Staphylococcus aureus SAOUHSC_02113 – RNA methyltransferase, TrmA family, putative [Q2FWZ3]

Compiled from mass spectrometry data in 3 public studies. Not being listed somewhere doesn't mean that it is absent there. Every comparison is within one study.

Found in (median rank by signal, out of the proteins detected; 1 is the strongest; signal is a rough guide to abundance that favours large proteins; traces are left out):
  cultured cells [#990 of 1400 (1 study)]

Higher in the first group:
  Staphylococcus aureus USA300 JE2 strains grown in Mueller-Hinton broth; monensin-resistant mutant 2 vs susceptible parent strain: 1.3-fold (n=2)
  Staphylococcus aureus USA300 JE2 strains grown in Mueller-Hinton broth; monensin-resistant mutant 3 vs susceptible parent strain: 1.3-fold (n=2)

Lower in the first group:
  Staphylococcus aureus NCTC 8325 cultures in exponential growth phase; 3.13 µM I16 vs DMSO, exponential phase: 1.7-fold (n=3)